**TCDM_08220 ER membrane protein complex subunit 2, Trypanosoma cruzi [V5B876]**

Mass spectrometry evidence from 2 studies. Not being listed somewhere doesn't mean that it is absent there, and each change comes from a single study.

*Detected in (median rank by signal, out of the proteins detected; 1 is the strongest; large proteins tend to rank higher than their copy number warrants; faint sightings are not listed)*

cultured cells [#780 of 3400 (2 studies, 650 to 900)]
cultured cells (Trypanosoma cruzi with Rattus norvegicus) [#900 of 3100 (1 study)]

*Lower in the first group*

amastigotes vs epimastigotes, in Trypanosoma cruzi Sylvio X10 amastigotes purified from infected H9-C2 cardiomyocyte cultures vs Trypanosoma cruzi Sylvio X10 epimastigotes from axenic culture: 1.4-fold (n=4)